## EGM_05266, GH18 domain-containing protein in Macaca fascicularis

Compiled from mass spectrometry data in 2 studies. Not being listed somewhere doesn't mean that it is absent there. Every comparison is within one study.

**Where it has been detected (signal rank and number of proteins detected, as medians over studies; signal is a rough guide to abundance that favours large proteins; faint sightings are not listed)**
* cerebral cortex	rank 2100 of 5300 (1 study)
* liver	rank 2500 of 4300 (1 study)
* spinal cord	rank 3400 of 5200 (1 study)